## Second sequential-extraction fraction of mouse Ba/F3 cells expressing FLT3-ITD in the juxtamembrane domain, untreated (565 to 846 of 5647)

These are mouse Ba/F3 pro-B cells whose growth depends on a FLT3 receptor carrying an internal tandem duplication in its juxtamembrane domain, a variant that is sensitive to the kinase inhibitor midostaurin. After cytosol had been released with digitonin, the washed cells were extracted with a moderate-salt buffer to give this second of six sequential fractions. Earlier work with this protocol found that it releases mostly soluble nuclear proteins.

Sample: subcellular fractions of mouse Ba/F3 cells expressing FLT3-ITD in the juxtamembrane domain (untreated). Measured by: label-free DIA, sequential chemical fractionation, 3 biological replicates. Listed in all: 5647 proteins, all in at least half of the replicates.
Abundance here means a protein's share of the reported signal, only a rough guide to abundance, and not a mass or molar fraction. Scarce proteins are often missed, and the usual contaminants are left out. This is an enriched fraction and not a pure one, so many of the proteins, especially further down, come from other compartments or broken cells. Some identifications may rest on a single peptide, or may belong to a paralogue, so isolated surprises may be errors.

Rank	Symbol	Accession	Abundance (%)	Seen in	Known location
565	Cox6c	Q9CPQ1	0.031	2/3	mitochondrion
566	Rad51ap1	Q8C551	0.031	3/3	chromosome and nucleus
567	Prpf6	Q91YR7	0.031	3/3	nucleus and nucleoplasm
568	Ctbp1	O88712	0.031	3/3	cytoplasm and nucleus
569	Fyb1	O35601	0.03	3/3	cytoplasm and nucleus
570	Srsf9	Q9D0B0	0.03	3/3	nucleus
571	Smndc1	Q8BGT7	0.03	3/3	nucleus and cajal body
572	Ide	Q9JHR7	0.03	3/3	cytoplasm and cytosol
573	Farsa	Q8C0C7	0.03	3/3	cytoplasm
574	Kif2a	P28740	0.03	3/3	cytoplasm and cytoskeleton
575	Got2	P05202	0.03	3/3	mitochondrion and cell membrane
576	Map4	P27546	0.03	3/3	cytoplasm and cytoskeleton
577	Prdx6	O08709	0.03	3/3	cytoplasm and lysosome
578	Rad50	P70388	0.03	3/3	nucleus and chromosome
579	Kif4	P33174	0.03	3/3	nucleus and chromosome
580	Ccdc22	Q9JIG7	0.03	3/3	endosome and cytoplasm
581	Nfyb	P63139	0.03	3/3	nucleus
582	Acin1	Q9JIX8	0.03	3/3	nucleus and nucleoplasm
583	Taok3	Q8BYC6	0.03	3/3	cytoplasm and cell membrane
584	Raver1	Q9CW46	0.03	3/3	nucleus and cytoplasm
585	Lyar	Q08288	0.03	3/3	nucleus and nucleolus
586	Ddx3x	Q62167	0.03	3/3	cell membrane and nucleus
587	Uhrf2	Q7TMI3	0.03	3/3	nucleus and chromosome
588	Tp53bp1	P70399	0.03	3/3	nucleus and chromosome
589	Rpa3	Q9CQ71	0.029	3/3	nucleus
590	Rpl22l1	Q9D7S7	0.029	3/3	
591	Dnajc2	P54103	0.029	3/3	nucleus and cytoplasm
592	Slc9a3r1	Slc9a3r1	0.029	3/3	
593	Bud31	Q6PGH1	0.029	3/3	nucleus
594	Tubb4b	P68372	0.029	3/3	cytoplasm and cytoskeleton
595	Morc2a	Q69ZX6	0.029	3/3	nucleus and cytoplasm
596	Vasp	P70460	0.029	3/3	cytoplasm and cytoskeleton
597	Mapk1	P63085	0.029	3/3	cytoplasm and cytoskeleton
598	Eif4e	P63073	0.029	3/3	cytoplasm and p-body
599	Bicra	F8VPZ9	0.029	3/3	nucleus
600	Pafah1b1	P63005	0.028	3/3	cytoplasm and cytoskeleton
601	Add1	Q9QYC0	0.028	3/3	cytoplasm and cytoskeleton
602	Eif3k	Q9DBZ5	0.028	3/3	nucleus and cytoplasm
603	Smarca5	Q91ZW3	0.028	3/3	nucleus and chromosome
604	Casp7	P97864	0.028	3/3	cytoplasm and cytosol
605	Parvg	Q9ERD8	0.028	3/3	cell junction and focal adhesion
606	Rps27a	P62983	0.028	3/3	cytoplasm and nucleus
607	Cul1	Q9WTX6	0.028	3/3	
608	Prpf4	Q9DAW6	0.028	3/3	nucleus
609	Chaf1b	Q9D0N7	0.028	3/3	nucleus and cytoplasm
610	Chd8	Q09XV5	0.028	3/3	nucleus
611	Wdr82	Q8BFQ4	0.028	3/3	nucleus and chromosome
612	Taf15	Taf15	0.028	3/3	
613	Rpa1	Q8VEE4	0.028	3/3	nucleus and pml body
614	Arpc5l	Q9D898	0.027	3/3	cytoplasm and cytoskeleton
615	Trir	Q9D735	0.027	3/3	
616	Eif6	O55135	0.027	3/3	cytoplasm and nucleus
617	Vwa5a	Q99KC8	0.027	3/3	
618	Vps26b	Q8C0E2	0.027	3/3	cytoplasm and membrane
619	Hnrnpll	Q921F4	0.027	3/3	
620	IntS13	Q8QZV7	0.027	3/3	nucleus and cytoplasm
621	Nudt16l1	Q8VHN8	0.027	3/3	nucleus
622	Gtpbp1	O08582	0.027	3/3	cytoplasm
623	Ak2	Q9WTP6	0.027	3/3	mitochondrion
624	Gnai2	P08752	0.027	3/3	cytoplasm and cytoskeleton
625	Clic1	Q9Z1Q5	0.027	3/3	nucleus and cytoplasm
626	Eif4g2	Q62448	0.027	3/3	
627	Hspa4	Q61316	0.027	3/3	cytoplasm
628	Bclaf1	Q8K019	0.027	3/3	cytoplasm and nucleus
629	Pfkp	Q9WUA3	0.027	3/3	cytoplasm
630	Scaf4	Q7TSH6	0.027	3/3	nucleus
631	Rfc4	Q99J62	0.026	3/3	nucleus
632	Plrg1	Q922V4	0.026	3/3	nucleus
633	Anln	Q8K298	0.026	3/3	nucleus and cytoplasm
634	Lsm7	Q9CQQ8	0.026	3/3	nucleus
635	Alkbh5	Q3TSG4	0.026	3/3	nucleus
636	Mocs3	A2BDX3	0.026	3/3	cytoplasm and cytosol
637	Dlgap5	Q8K4R9	0.026	3/3	nucleus and cytoplasm
638	Stk26	Q99JT2	0.026	3/3	cytoplasm and Golgi
639	Wdr1	O88342	0.026	3/3	cytoplasm and cytoskeleton
640	Clta	O08585	0.026	3/3	cytoplasmic vesicle membrane and membrane
641	Plk1	Q07832	0.026	3/3	nucleus and chromosome
642	Ube2e1	P52482	0.026	3/3	nucleus
643	Dync1li1	Q8R1Q8	0.026	3/3	cytoplasm and chromosome
644	Pin1	Q9QUR7	0.026	3/3	nucleus and cytoplasm
645	M6pr	P24668	0.026	3/3	lysosome
646	Arhgdib	Q61599	0.026	3/3	cytoplasm and cytosol
647	Ddb1	Q3U1J4	0.026	3/3	cytoplasm and nucleus
648	Mta1	Q8K4B0	0.026	3/3	nucleus and cytoplasm
649	Raly	Q64012	0.026	3/3	nucleus
650	Dnm2	P39054	0.025	3/3	cytoplasm and cytoskeleton
651	Commd3	Q63829	0.025	3/3	cytoplasm and nucleus
652	Uhrf1	Q8VDF2	0.025	3/3	nucleus
653	Fip1l1	Q9D824	0.025	3/3	nucleus
654	Rps27	Q6ZWU9	0.025	3/3	cytoplasm and nucleus
655	Ilf3	Q9Z1X4	0.025	3/3	nucleus and nucleolus
656	Csrp1	P97315	0.025	3/3	nucleus
657	Samsn1	P57725	0.025	3/3	nucleus and cytoplasm
658	Clint1	Q99KN9	0.025	3/3	cytoplasm and perinuclear region
659	Cux1	Cux1	0.025	3/3	
660	Polr2e	Q80UW8	0.025	3/3	nucleus and nucleolus
661	Ostf1	Q62422	0.025	3/3	cytoplasm
662	Nup50	Q9JIH2	0.025	3/3	nucleus and nuclear pore complex
663	Ganab	Q8BHN3	0.025	3/3	endoplasmic reticulum and Golgi
664	Snx2	Q9CWK8	0.025	3/3	early endosome membrane and cell projection
665	Rpl10	Q6ZWV3	0.025	3/3	cytoplasm
666	Gatad2b	Q8VHR5	0.025	3/3	nucleus and chromosome
667	Anapc7	Q9WVM3	0.025	3/3	cytoplasm and cytoskeleton
668	Nrf1	Q9WU00	0.025	3/3	nucleus
669	Sec31a	Q3UPL0	0.025	3/3	cytoplasm and cytoplasmic vesicle
670	Morf4l1	P60762	0.025	3/3	nucleus
671	Rfc3	Q8R323	0.025	3/3	nucleus
672	Pdap1	Q3UHX2	0.025	3/3	
673	Paics	Q9DCL9	0.025	3/3	
674	Ints1	Q6P4S8	0.025	3/3	nucleus
675	Dkc1	Q9ESX5	0.025	3/3	nucleus and nucleolus
676	Psma1	Q9R1P4	0.025	3/3	cytoplasm and nucleus
677	Brd2	Q7JJ13	0.025	3/3	nucleus and chromosome
678	Ppp1r10	Q80W00	0.024	3/3	nucleus and chromosome
679	Rnf2	Q9CQJ4	0.024	3/3	nucleus and cytoplasm
680	Etfb	Q9DCW4	0.024	3/3	mitochondrion
681	Txnl1	Q8CDN6	0.024	3/3	cytoplasm and nucleus
682	Ncaph	Q8C156	0.024	3/3	nucleus and cytoplasm
683	Luc7l	Q9CYI4	0.024	3/3	
684	Stag2	O35638	0.024	3/3	nucleus and chromosome
685	Add3	Q9QYB5	0.024	3/3	cytoplasm and cytoskeleton
686	Nacc1	Q7TSZ8	0.024	3/3	nucleus and cytoplasm
687	Cwf19l1	Q8CI33	0.024	3/3	
688	Rbm27	Q5SFM8	0.024	3/3	cytoplasm and nucleus
689	Usp14	Q9JMA1	0.024	3/3	cytoplasm and cell membrane
690	Park7	Q99LX0	0.024	3/3	cell membrane and cytoplasm
691	Arhgef2	Q60875	0.024	3/3	cytoplasm and cytoskeleton
692	Csk	P41241	0.024	3/3	cytoplasm and cell membrane
693	Zc3h11a	Q6NZF1	0.024	3/3	nucleus
694	Rsl1d1	Q8BVY0	0.024	3/3	nucleus and nucleolus
695	Tpm3	P21107	0.024	3/3	cytoplasm and cytoskeleton
696	Pabpc1	P29341	0.024	3/3	cytoplasm and stress granule
697	Mtrex	Q9CZU3	0.024	3/3	nucleus and nucleoplasm
698	Isoc1	Q91V64	0.024	3/3	
699	Snw1	Q9CSN1	0.024	3/3	nucleus
700	Chaf1a	Q9QWF0	0.024	3/3	nucleus
701	Hnrnpul1	Q8VDM6	0.023	3/3	nucleus
702	Prpf3	Q922U1	0.023	3/3	nucleus
703	Creb1	Q01147	0.023	3/3	nucleus
704	Dnaja2	Q9QYJ0	0.023	3/3	membrane
705	Eif3l	Q8QZY1	0.023	3/3	cytoplasm
706	Abcf2	Q99LE6	0.023	3/3	
707	Kif22	Q3V300	0.023	3/3	nucleus and cytoplasm
708	Yars	Yars	0.023	3/3	
709	Ywhab	Q9CQV8	0.023	3/3	cytoplasm and melanosome
710	Snf8	Q9CZ28	0.023	3/3	cytoplasm and endosome membrane
711	Hint1	P70349	0.023	3/3	cytoplasm and nucleus
712	Cops4	O88544	0.023	3/3	cytoplasm and nucleus
713	Vps25	Q9CQ80	0.023	3/3	cytoplasm and endosome membrane
714	Cdk11b	P24788	0.023	3/3	
715	Tpr	F6ZDS4	0.023	3/3	nucleus and nuclear pore complex
716	Smarcd2	Q99JR8	0.023	3/3	nucleus
717	Numa1	E9Q7G0	0.023	3/3	nucleus and nucleoplasm
718	Lsm6	P62313	0.023	3/3	cytoplasm and nucleus
719	Wasf2	Q8BH43	0.023	3/3	cytoplasm and cytoskeleton
720	Tuba4a	P68368	0.023	3/3	cytoplasm and cytoskeleton
721	Mthfd1l	Q3V3R1	0.023	3/3	mitochondrion
722	Aco2	Q99KI0	0.023	3/3	mitochondrion
723	Ccnk	O88874	0.023	3/3	nucleus
724	Kpna3	O35344	0.023	3/3	cytoplasm and nucleus
725	Nelfa	Q8BG30	0.023	3/3	nucleus
726	Rad23b	P54728	0.022	3/3	nucleus and cytoplasm
727	Morf4l2	Q9R0Q4	0.022	3/3	nucleus
728	Rab7a	P51150	0.022	3/3	cytoplasmic vesicle and phagosome membrane
729	Pacsin2	Q9WVE8	0.022	3/3	cytoplasm and cytoskeleton
730	Adck2	Q6NSR3	0.022	3/3	mitochondrion and membrane
731	S100a10	P08207	0.022	3/3	
732	Atox1	O08997	0.022	3/3	
733	Prc1	Q99K43	0.022	3/3	nucleus and cytoplasm
734	Ntpcr	Q9CQA9	0.022	3/3	
735	Cdv3	Q4VAA2	0.022	3/3	cytoplasm
736	Gpkow	Q56A08	0.022	3/3	nucleus
737	Lims1	Q99JW4	0.022	3/3	cell junction and focal adhesion
738	Ilf2	Q9CXY6	0.022	3/3	nucleus and nucleolus
739	Mcm5	P49718	0.022	3/3	nucleus and chromosome
740	Fnbp1	Q80TY0	0.022	3/3	cytoplasm and cytoskeleton
741	Rbm10	Rbm10	0.022	3/3	
742	Celf1	P28659	0.022	3/3	nucleus and cytoplasm
743	Pak1ip1	Q9DCE5	0.022	3/3	nucleus and nucleolus
744	Rybp	Q8CCI5	0.022	3/3	nucleus and cytoplasm
745	Ptbp3	Q8BHD7	0.022	3/3	
746	Phgdh	Q61753	0.022	3/3	
747	Rnf40	Q3U319	0.022	3/3	nucleus
748	Ilk	O55222	0.022	3/3	cell junction and focal adhesion
749	Ppih	Q9D868	0.022	3/3	nucleus and cytoplasm
750	Aimp1	P31230	0.022	3/3	nucleus and cytoplasm
751	Nucks1	Q80XU3	0.022	3/3	nucleus and chromosome
752	Arf6	P62331	0.022	3/3	cytoplasm and cytosol
753	Pdcd6	P12815	0.022	3/3	endoplasmic reticulum and cytoplasmic vesicle
754	Dnaja1	P63037	0.022	3/3	membrane and cytoplasm
755	Tra2a	Q6PFR5	0.022	3/3	nucleus
756	Chtop	Q9CY57	0.021	3/3	nucleus and nucleolus
757	Actn4	P57780	0.021	3/3	nucleus and cytoplasm
758	Bcl7c	O08664	0.021	3/3	
759	Prkcsh	O08795	0.021	3/3	endoplasmic reticulum
760	Rbpms	Q9WVB0	0.021	3/3	nucleus and cytoplasm
761	Mdh1	P14152	0.021	3/3	cytoplasm and cytosol
762	Vapa	Q9WV55	0.021	3/3	endoplasmic reticulum and cell membrane
763	Wars	Wars	0.021	3/3	
764	Psma3	O70435	0.021	3/3	cytoplasm and nucleus
765	Ddx23	Ddx23	0.021	3/3	
766	Ddx47	Q9CWX9	0.021	3/3	nucleus and nucleolus
767	Ubap2	Q91VX2	0.021	3/3	nucleus and chromosome
768	Cpsf1	Q9EPU4	0.021	3/3	nucleus and nucleoplasm
769	Hspa14	Q99M31	0.021	3/3	cytoplasm and cytosol
770	Prpf38a	Q4FK66	0.021	3/3	nucleus
771	Hemgn	Q9ERZ0	0.021	3/3	nucleus
772	Psmb1	O09061	0.021	3/3	cytoplasm and nucleus
773	Hdac2	P70288	0.021	3/3	nucleus and cytoplasm
774	Dtd1	Q9DD18	0.021	3/3	nucleus and cytoplasm
775	Aldh2	P47738	0.021	3/3	mitochondrion
776	Polr1e	Q8K202	0.021	3/3	nucleus and nucleolus
777	Cks2	P56390	0.021	3/3	
778	Uba1	Q02053	0.021	3/3	cytoplasm and mitochondrion
779	Paf1	Q8K2T8	0.021	3/3	nucleus
780	Fes	P16879	0.021	3/3	cytoplasm and cytosol
781	Rbbp5	Q8BX09	0.021	3/3	nucleus
782	Capza2	P47754	0.021	3/3	
783	Nle1	Q8VEJ4	0.021	3/3	nucleus and nucleolus
784	Cwc15	Q9JHS9	0.021	3/3	nucleus
785	Rcc1	Q8VE37	0.021	3/3	nucleus and chromosome
786	Sumo2	P61957	0.021	3/3	nucleus and pml body
787	Lrrc47	Q505F5	0.021	3/3	
788	Cse1l	Q9ERK4	0.021	3/3	cytoplasm and nucleus
789	Ints3	Q7TPD0	0.021	3/3	nucleus and cytoplasm
790	Smarcc2	Q6PDG5	0.02	3/3	nucleus
791	Itfg2	Q91WI7	0.02	3/3	lysosome
792	Chmp1b2	Q9CQD4	0.02	3/3	cytoplasm and cytosol
793	Rnf20	Q5DTM8	0.02	3/3	nucleus
794	Kif2c	Q922S8	0.02	3/3	cytoplasm and cytoskeleton
795	Polr1c	P52432	0.02	3/3	nucleus and cytoplasm
796	Arhgap17	Q3UIA2	0.02	3/3	membrane and cytoplasm
797	Prmt1	Q9JIF0	0.02	3/3	nucleus and nucleoplasm
798	Ash2l	Q91X20	0.02	3/3	nucleus
799	Kdm2a	P59997	0.02	3/3	nucleus and nucleoplasm
800	Ubxn1	Q922Y1	0.02	3/3	cytoplasm
801	Sympk	Q80X82	0.02	3/3	cytoplasm and cytoskeleton
802	Ehmt2	Q9Z148	0.02	3/3	nucleus and chromosome
803	Mta3	Q924K8	0.02	3/3	nucleus and cytoplasm
804	Hk3	Q3TRM8	0.02	3/3	
805	Sephs1	Q8BH69	0.02	3/3	cell membrane and nucleus
806	Hprt1	P00493	0.02	3/3	cytoplasm
807	Srp19	Q9D7A6	0.02	3/3	cytoplasm and nucleus
808	Brd8	Q8R3B7	0.02	3/3	nucleus
809	Dstn	Q9R0P5	0.02	3/3	
810	Actbl2	Q8BFZ3	0.02	3/3	cytoplasm and cytoskeleton
811	Mre11	Q61216	0.02	3/3	nucleus and chromosome
812	Ywhaq	P68254	0.02	3/3	cytoplasm
813	Dnajc9	Q91WN1	0.02	3/3	nucleus and cytoplasm
814	Morc3	F7BJB9	0.02	3/3	nucleus and nucleoplasm
815	Ssu72	Q9CY97	0.02	3/3	nucleus and cytoplasm
816	Nploc4	P60670	0.02	3/3	cytoplasm and cytosol
817	Ubqln1	Q8R317	0.02	3/3	nucleus and cytoplasm
818	Nhp2	Q9CRB2	0.019	3/3	nucleus and nucleolus
819	Fam107b	Q3TGF2	0.019	3/3	
820	Timm13	P62075	0.019	3/3	mitochondrion
821	Plek	Q9JHK5	0.019	3/3	
822	P4ha1	Q60715	0.019	3/3	endoplasmic reticulum
823	Bsg	P18572	0.019	3/3	cell membrane and photoreceptor inner segment
824	Grk2	Q99MK8	0.019	3/3	cytoplasm and cell membrane
825	Rrbp1	Q99PL5	0.019	3/3	endoplasmic reticulum
826	Chd1l	Q9CXF7	0.019	3/3	nucleus and chromosome
827	Idh3a	Q9D6R2	0.019	3/3	mitochondrion
828	Runx1	Q03347	0.019	3/3	nucleus
829	Clip2	Q9Z0H8	0.019	3/3	cytoplasm and cytoskeleton
830	Srp54	P14576	0.019	3/3	nucleus and cytoplasm
831	Gsn	P13020	0.019	3/3	cytoplasm and cytoskeleton
832	Rasl10b	Q5SSG5	0.019	3/3	cell membrane
833	Vps39	Q8R5L3	0.019	3/3	cytoplasm and lysosome
834	Wdhd1	P59328	0.019	3/3	nucleus and nucleoplasm
835	Ppa1	Q9D819	0.019	3/3	cytoplasm
836	Lsm14a	Q8K2F8	0.019	3/3	cytoplasm and p-body
837	Znf207	Q9JMD0	0.019	3/3	nucleus and chromosome
838	Cpsf2	O35218	0.019	3/3	nucleus
839	Washc2	Q6PGL7	0.019	3/3	early endosome membrane and cell membrane
840	Rbm15	Q0VBL3	0.019	3/3	nucleus and nucleoplasm
841	Sf3b5	Q923D4	0.019	3/3	nucleus
842	Gps1	Q99LD4	0.019	3/3	cytoplasm and nucleus
843	Sec23a	Q01405	0.019	3/3	cytoplasmic vesicle and copii-coated vesicle membrane
844	Cd2bp2	Q9CWK3	0.019	3/3	cytoplasm and nucleus
845	Prrc2c	Q3TLH4	0.019	3/3	cytoplasm and stress granule
846	Eprs	Eprs	0.019	3/3	